SURF6 (Surfeit locus protein 6) in Bos taurus

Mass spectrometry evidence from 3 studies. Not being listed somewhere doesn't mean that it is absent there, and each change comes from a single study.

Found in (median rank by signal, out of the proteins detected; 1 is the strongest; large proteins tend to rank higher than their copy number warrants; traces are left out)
* myoblasts — #980 of 4800 (1 study)
* MDBK cells (Bos taurus with Caprine alphaherpesvirus 1) — #1000 of 3100 (1 study)
* MDBK cells — #1200 of 3100 (1 study)
* testis — #1800 of 4400 (1 study)